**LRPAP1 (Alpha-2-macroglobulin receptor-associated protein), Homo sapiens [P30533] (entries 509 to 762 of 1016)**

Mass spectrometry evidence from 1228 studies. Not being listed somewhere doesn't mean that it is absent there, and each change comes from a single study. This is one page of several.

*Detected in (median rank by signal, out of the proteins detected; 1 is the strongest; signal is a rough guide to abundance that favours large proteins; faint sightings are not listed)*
- left ventricle myocardium: no. 1400 of 2800 (1 study)
- cortical organoids: no. 1800 of 4900 (4 studies, 830 to 2000)
- HGEK-16 gingival keratinocytes: no. 1500 of 3100 (1 study)
- soleus muscle: no. 1600 of 3600 (1 study)
- OE33 cells: no. 1800 of 4600 (2 studies, 1100 to 2400)
- HBLAK cells: no. 1300 of 2400 (1 study)
- Panc 10.05 cells: no. 2000 of 5500 (1 study)
- acute myeloid leukemia cells: no. 1800 of 4300 (1 study)
- ChiPS4 cells: no. 1700 of 3900 (1 study)
- monocytes: no. 1500 of 2900 (4 studies, 1300 to 1500)
- HEL92.1.7 cells: no. 2100 of 5800 (1 study)
- K562 cells: no. 2200 of 6500 (18 studies, middle half 1700 to 3300)
- NIH:OVCAR-3 cells: no. 1900 of 4900 (1 study)
- Jurkat cells: no. 2200 of 6500 (13 studies, middle half 1900 to 2600)
- carotid atherosclerotic plaque: no. 1500 of 3000 (2 studies, 840 to 2200)
- AC16 cells: no. 2200 of 6500 (2 studies, 2000 to 2400)
- Expi293F cells: no. 1600 of 3400 (1 study)
- HGEK-16 gingival keratinocytes (Homo sapiens with Aggregatibacter actinomycetemcomitans): no. 1600 of 3300 (1 study)
- KURAMOCHI cells: no. 2000 of 5100 (1 study)
- SW48 cells: no. 1600 of 3400 (1 study)
- LX-2 cells: no. 2400 of 7300 (2 studies, 2200 to 2600)
- Purkinje cells: no. 1600 of 3400 (1 study)
- AML blasts: no. 2100 of 5800 (2 studies, 1900 to 2400)
- DKFZ-BT40 cells: no. 2100 of 5600 (1 study)
- colon organoids: no. 2400 of 7500 (1 study)
- ACHN cells: no. 1600 of 3400 (1 study)
- RERF-LC-KJ cells: no. 1600 of 3300 (1 study)
- pancreatic cancer cells: no. 2200 of 6300 (3 studies, 620 to 2300)
- MIA PaCa-2 cells: no. 2200 of 6100 (9 studies, middle half 1700 to 2400)
- mature monocyte-derived dendritic cells (Homo sapiens with human herpesvirus 1): no. 1700 of 3800 (1 study)
- esophagus: no. 2200 of 5900 (2 studies, 1700 to 2700)
- mature monocyte-derived dendritic cells: no. 1700 of 3800 (1 study)
- A375R cells: no. 2100 of 5600 (1 study)
- mature monocyte-derived dendritic cells (Homo sapiens with human herpesvirus 2): no. 1800 of 3800 (1 study)
- neutrophils: no. 1800 of 3900 (2 studies, 1200 to 2400)
- endothelial colony forming cells: no. 2600 of 8300 (1 study)
- pancreas: no. 2300 of 6300 (2 studies, 1800 to 2800)
- pancreatic stellate cells: no. 1500 of 2600 (2 studies, 510 to 2400)
- PNT1A cells: no. 2100 of 5300 (1 study)
- dermal microvascular endothelial cells: no. 2300 of 6700 (2 studies, 1900 to 2800)
- 22Rv1 cells: no. 2200 of 6000 (5 studies, 1300 to 3300)
- 143B cells: no. 1900 of 4500 (1 study)
- cardiac organoids: no. 2100 of 5200 (2 studies, 1800 to 2300)
- olfactory neuroepithelial cells: no. 1600 of 2900 (1 study)
- type 1 skeletal muscle fibers: no. 1300 of 1900 (1 study)
- intestinal epithelial cell monolayers: no. 2100 of 5500 (1 study)
- brain organoids (Homo sapiens with Oropouche virus): no. 2100 of 5200 (1 study)
- NLF cells: no. 1700 of 3600 (1 study)
- NCI-H1650 cells: no. 1700 of 3300 (1 study)
- Hs 766T cells: no. 1500 of 2700 (1 study)
- HFE145 cells: no. 1400 of 2400 (1 study)
- brainstem organoids: no. 1600 of 3000 (1 study)
- left atrial appendage: no. 1400 of 2200 (1 study)
- ReN-derived astrocytes: no. 1400 of 2300 (1 study)
- fibroblastic foci: no. 1500 of 2700 (1 study)
- mobilized peripheral blood CD34+ cells: no. 2700 of 8300 (1 study)
- cortical neurons: no. 1400 of 2200 (1 study)
- meninges: no. 1600 of 2800 (2 studies, 1500 to 1600)
- iPSC-derived cardiomyocyte differentiation culture: no. 1900 of 4400 (1 study)
- BE(2)-C cells: no. 2200 of 5400 (2 studies, 2100 to 2300)
- NCI-H2030 cells: no. 2300 of 6200 (1 study)
- SCaBER cells: no. 2200 of 5400 (1 study)
- H441 cells: no. 2600 of 7600 (3 studies, 1400 to 3400)
- breast tumor: no. 1800 of 3700 (4 studies, 1400 to 1900)
- HEL cells: no. 2200 of 5500 (1 study)
- HepaRG cells: no. 1400 of 2200 (3 studies, 1300 to 1400)
- monocyte-derived mature dendritic cells: no. 1900 of 3900 (1 study)
- BEAS-2B cells: no. 2200 of 5100 (2 studies, 1400 to 2900)
- Caki-2 cells: no. 1700 of 3300 (1 study)
- LGG275 astrocytoma cells: no. 2200 of 5300 (1 study)
- monocyte-derived mature dendritic cells (Homo sapiens with Human alphaherpesvirus 1): no. 1900 of 3900 (1 study)
- A549-ACE2 cells (Homo sapiens with Severe acute respiratory syndrome coronavirus 2): no. 2300 of 5700 (3 studies, 1900 to 2600)
- iPS cells: no. 1900 of 3800 (4 studies, 1800 to 1900)
- skin: no. 2100 of 4700 (5 studies, 1000 to 3600)
- UMRC-2 cells: no. 1500 of 2400 (1 study)
- A549 cells (Homo sapiens with Severe acute respiratory syndrome coronavirus 2): no. 2300 of 6000 (2 studies, 2200 to 2500)
- iPSC-derived dopaminergic neurons: no. 2800 of 8800 (1 study)
- cultured breast cell line: no. 2500 of 6900 (1 study)
- middle temporal gyrus: no. 1700 of 3200 (1 study)
- IGROV1 cells: no. 2200 of 5200 (1 study)
- OCI-AML3 cells: no. 2400 of 6000 (1 study)
- rectal cancer: no. 1900 of 4000 (1 study)
- patient-derived tumoroids: no. 2500 of 6600 (1 study)
- RPMI-8226 cells: no. 2400 of 6200 (2 studies, 1600 to 3300)
- H1299 cells: no. 2700 of 7500 (2 studies, 1900 to 3400)
- pancreatic islets: no. 2100 of 4700 (3 studies, 1800 to 2500)
- iPSC-derived neurons: no. 2600 of 6900 (5 studies, 1900 to 3200)
- SK-N-BE(2) cells: no. 2500 of 6600 (2 studies, 2300 to 2700)
- endothelial cells: no. 2000 of 4300 (1 study)
- blood neutrophils: no. 2000 of 4300 (5 studies, 1600 to 3300)
- C1R cells: no. 1500 of 2200 (1 study)
- HUVEC-CS cells: no. 2400 of 5900 (1 study)
- alveolar type 2 epithelial cells: no. 1600 of 2600 (1 study)
- sensorimotor cortex: no. 1800 of 3200 (1 study)
- colon: no. 2100 of 4400 (6 studies, 1000 to 2600)
- SH-SY5Y cells: no. 2700 of 7500 (12 studies, middle half 2300 to 3400)
- hematopoietic stem cells: no. 1800 of 3500 (1 study)
- high-grade glioma: no. 2100 of 4600 (1 study)
- macrophages: no. 1900 of 3600 (2 studies, 1800 to 2000)
- colon submucosa/wall: no. 1700 of 3000 (1 study)
- thyroid: no. 1500 of 2200 (1 study)
- monocyte-derived dendritic cells: no. 1500 of 2100 (1 study)
- colon goblet cells: no. 2600 of 6800 (1 study)
- KMS-34 cells: no. 2200 of 4700 (1 study)
- DU145 cells: no. 2500 of 6200 (2 studies, 2400 to 2600)
- neural stem cell spheroids: no. 1700 of 2600 (1 study)
- bone marrow plasma cells: no. 2300 of 4900 (2 studies, 1900 to 2700)
- induced neurons: no. 2800 of 7600 (3 studies, 1800 to 2800)
- epidermis of skin equivalent: no. 1900 of 3700 (1 study)
- monocyte-derived mature dendritic cells (Homo sapiens with Human alphaherpesvirus 2): no. 2000 of 3900 (1 study)
- peripheral blood AML blasts: no. 2400 of 5500 (1 study)
- PeTa cells: no. 2000 of 3700 (1 study)
- neuroepithelial stem cells: no. 1800 of 3200 (1 study)
- HCC1937 cells: no. 2100 of 4100 (1 study)
- placental villi (Homo sapiens with Zika virus): no. 1800 of 3200 (1 study)
- MV4-11 cells: no. 2700 of 6700 (5 studies, 2100 to 4000)
- pancreatic tumor epithelium: no. 1800 of 3200 (1 study)
- H1975 cells: no. 1800 of 3000 (1 study)
- DLD-1 cells: no. 2100 of 4200 (8 studies, middle half 1600 to 2400)
- intracellular in epithelial cells (Pseudomonas aeruginosa with Homo sapiens): no. 2100 of 4200 (1 study)
- SK-BR-3 cells: no. 2500 of 5700 (2 studies, 2200 to 2800)
- dermal lymphatic endothelial cells: no. 2300 of 4600 (1 study)
- BT12 cells: no. 1600 of 2400 (1 study)
- brain: no. 2400 of 5100 (3 studies, 1900 to 2900)
- cerebellum: no. 2100 of 3800 (2 studies, 1900 to 2200)
- peripheral blood leukemia cells: no. 2500 of 5600 (3 studies, 1700 to 2500)
- SK-HEP-1 cells: no. 2000 of 3600 (1 study)
- NCI-H292 cells: no. 2600 of 6000 (1 study)
- IMR-90 cells: no. 2900 of 7500 (1 study)
- colon mucosa: no. 2400 of 4900 (1 study)
- EGI-1 cells: no. 2600 of 5800 (1 study)
- KM12 cells: no. 2500 of 5500 (2 studies, 1800 to 3200)
- A549-ACE2 cells (Homo sapiens with Severe acute respiratory syndrome-related coronavirus): no. 2600 of 5700 (1 study)
- LN-229 cells: no. 1800 of 2900 (1 study)
- A1847 cells: no. 2300 of 4400 (1 study)
- JHOC-5 cells: no. 2900 of 6900 (2 studies, 2800 to 2900)
- NBL-S cells: no. 2200 of 3900 (1 study)
- nasal epithelium ALI culture (Homo sapiens with Severe acute respiratory syndrome coronavirus 2): no. 2300 of 4300 (1 study)
- NB1 cells: no. 3200 of 8300 (2 studies, 2400 to 4000)
- skin-derived mast cells: no. 2200 of 4100 (1 study)
- MEG-01 cells: no. 3000 of 7300 (2 studies, 1600 to 4300)
- JJN-3 cells: no. 3200 of 8400 (1 study)
- anterior lens capsule: no. 2600 of 5500 (1 study)
- MCF7-TR cells: no. 2000 of 3100 (1 study)
- A549 cells (Homo sapiens with Human adenovirus C serotype 5): no. 2600 of 5600 (1 study)
- white matter: no. 2900 of 6900 (1 study)
- skin organoid epidermis: no. 2900 of 7100 (1 study)
- BxPC-3 cells: no. 2000 of 3400 (2 studies, 2000 to 2100)
- peripheral blood leukocytes: no. 2200 of 4100 (1 study)
- endometrium: no. 2200 of 4000 (1 study)
- Huh7 xenograft tumor (Homo sapiens with Mus musculus): no. 2300 of 4400 (1 study)
- 92-1 cells: no. 1900 of 2900 (1 study)
- jejunal enteroids: no. 2900 of 6700 (1 study)
- nasal epithelium ALI culture: no. 2300 of 4300 (1 study)
- HFF cells infected with parasites (Toxoplasma gondii with Homo sapiens): no. 2300 of 4000 (1 study)
- MelJuSo cells: no. 2500 of 5000 (2 studies, 2000 to 3100)
- umbilical vein endothelial cells: no. 2700 of 5600 (4 studies, 1300 to 3000)
- MOLT-4 cells: no. 2700 of 5600 (2 studies, 2400 to 2900)
- KM12SM cells: no. 2900 of 6700 (1 study)
- CD4+ T cells: no. 3100 of 7700 (1 study)
- H226 cells: no. 2000 of 3100 (1 study)
- placental villi: no. 2000 of 3200 (1 study)
- sperm: no. 2500 of 5000 (3 studies, 2500 to 4500)
- differentiated neurons: no. 2100 of 3200 (1 study)
- transplanted colon organoids: no. 3000 of 6700 (1 study)
- SK-N-BE(2) cells (Homo sapiens with Human alphaherpesvirus 3): no. 2700 of 5600 (1 study)
- A431/CCKBR cells: no. 2200 of 3500 (1 study)
- AsPC-1 cells: no. 2700 of 5300 (2 studies, 2600 to 2800)
- LOUCY cells: no. 2200 of 3600 (1 study)
- B cells: no. 2600 of 4900 (2 studies, 610 to 4500)
- WaGa cells (Homo sapiens with Merkel cell polyomavirus): no. 2400 of 4200 (1 study)
- LUHMES cells: no. 2500 of 4700 (2 studies, 1700 to 3400)
- ileum: no. 2200 of 3500 (1 study)
- BT-474 cells: no. 2900 of 5800 (4 studies, 1200 to 3200)
- glioblastoma stem cells: no. 2200 of 3400 (1 study)
- A549 cells (Homo sapiens with Influenza B virus): no. 2700 of 5300 (1 study)
- CaOV3 cells: no. 2700 of 5000 (1 study)
- Ewing sarcoma xenograft tumors (Homo sapiens with Mus musculus): no. 2800 of 5600 (1 study)
- UM-UC-3 cells: no. 2700 of 5200 (1 study)
- placenta barrier model: no. 3200 of 7000 (1 study)
- medulloblastoma: no. 3400 of 7700 (2 studies, 3300 to 3500)
- NALM-6 cells: no. 3500 of 8100 (1 study)
- LP-1 cells: no. 3500 of 8100 (1 study)
- SK-MEL-239 cells: no. 2600 of 4700 (1 study)
- medulloblastoma tumor: no. 3500 of 8300 (1 study)
- HMEC-1 cells: no. 2300 of 3300 (1 study)
- peripheral blood mononuclear cells: no. 3100 of 6300 (3 studies, 1300 to 3400)
- premotor cortex: no. 2400 of 3700 (1 study)
- exocrine pancreas: no. 3300 of 6700 (1 study)
- adrenal gland: no. 3200 of 6300 (3 studies, 2000 to 4300)
- paraganglioma: no. 2300 of 3500 (1 study)
- stratum corneum: no. 2400 of 3500 (1 study)
- femoral artery: no. 2400 of 3600 (1 study)
- MM.1S cells: no. 3200 of 6400 (6 studies, 790 to 4400)
- PSN1 cells: no. 3800 of 8900 (1 study)
- SW1463 cells: no. 3700 of 8600 (1 study)
- intermediate monocytes: no. 2600 of 4100 (1 study)
- CD8+ CAR-T cells: no. 3300 of 6400 (1 study)
- ES-2 cells: no. 2900 of 4800 (1 study)
- RC-K8 cells: no. 3700 of 7800 (1 study)
- CCRF-CEM cells: no. 2500 of 3600 (1 study)
- Mast97 cells: no. 4000 of 8700 (1 study)
- RPTEC/TERT1 cells: no. 2700 of 4000 (1 study)
- brainstem: no. 2800 of 4000 (1 study)
- HCCLM3 cells: no. 3300 of 5800 (1 study)
- HEK293T cells (Homo sapiens with Severe acute respiratory syndrome coronavirus 2): no. 3200 of 5200 (1 study)
- OPM-2 cells: no. 4000 of 8100 (1 study)
- organotypic epidermis: no. 3700 of 6700 (1 study)
- urinary bladder: no. 3100 of 4600 (1 study)
- SEM cells: no. 4100 of 8100 (1 study)
- temporal cortex: no. 3400 of 5300 (1 study)
- substantia nigra: no. 3300 of 5000 (2 studies, 3100 to 3500)
- jejunal mucosa: no. 3700 of 6400 (1 study)
- T cells: no. 3300 of 5100 (1 study)
- MAST109 cells: no. 4400 of 8700 (1 study)
- jejunal enterocytes: no. 3700 of 6200 (1 study)
- KCNR cells: no. 4400 of 8700 (1 study)
- Ramos cells: no. 3900 of 6600 (3 studies, 2200 to 4000)
- NCI-H929 cells: no. 4400 of 8500 (1 study)
- OCI-Ly1 cells: no. 4900 of 7900 (1 study)
- NCI-H660 cells: no. 5500 of 9500 (1 study)
- D283 Med cells: no. 5600 of 9600 (1 study)

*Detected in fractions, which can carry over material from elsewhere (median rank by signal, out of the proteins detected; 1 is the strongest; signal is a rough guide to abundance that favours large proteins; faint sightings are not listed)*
- HEK293T cells, REEP5-positive ER membrane vesicles: no. 36 of 3700 (1 study)
- HEK293T cells, SEC61b-positive ER membrane vesicles: no. 35 of 1700 (1 study)
- Huh7 cells, cytoplasm: no. 200 of 5700 (1 study)
- retinal pigment epithelium, mitochondria-enriched fraction: no. 180 of 4100 (1 study)
- metastatic melanoma tissue, extracellular vesicles: no. 230 of 6000 (1 study)
- fibroblasts, mitochondria: no. 210 of 2300 (1 study)
- HEK293T cells, microsomes: no. 370 of 6400 (1 study)
- K562 cells, mitochondria soluble fraction: no. 240 of 2200 (1 study)
- aorta, heparin cation exchange peak: no. 260 of 1900 (1 study)
- PC-3 cells, membranes: no. 420 of 4600 (1 study)
- HF-TERT fibroblasts, cell surface (Homo sapiens with human cytomegalovirus): no. 260 of 1700 (1 study)
- pancreatic cancer stem cells, culture medium: no. 290 of 1400 (1 study)
- HEK293T cells, extracellular vesicles: no. 440 of 2500 (1 study)
- pancreatic cancer cells, culture medium: no. 330 of 1300 (1 study)
- pancreatic cancer cell lines, cell surface: no. 550 of 3600 (1 study)
- THP-1 macrophages, lipid droplets: no. 380 of 1600 (1 study)
- liver, microsomes: no. 640 of 3800 (1 study)
- HEK293 cells, mitochondria: no. 600 of 3400 (5 studies, 460 to 1700)
- LAPC-4 cells, extracellular vesicles: no. 810 of 5600 (1 study)
- fibroblasts, organelles: no. 900 of 6700 (1 study)
- glioblastoma cells, mitochondria-associated membranes: no. 970 of 7500 (1 study)
- fibroblasts, mitochondria-enriched membranes: no. 640 of 3100 (1 study)
- HEK293F cells, microsomes: no. 690 of 3500 (1 study)
- HEK293T cells, lysosomes: no. 610 of 2600 (1 study)
- KM12L4a cells, culture medium: no. 630 of 2700 (1 study)
- fibroblasts, organelles (Homo sapiens with Murine respirovirus): no. 990 of 6700 (1 study)
- K562 cells, mitochondria insoluble fraction: no. 630 of 2700 (1 study)
- hippocampus, RIPA buffer extract: no. 800 of 4200 (1 study)
- SH-SY5Y cells, cell surface: no. 600 of 2300 (1 study)
- adipocytes, mitochondria: no. 560 of 2000 (1 study)
- 3D bone model, culture medium: no. 610 of 2300 (1 study)
- engineered vascular tissue, soluble extract: no. 1200 of 8100 (1 study)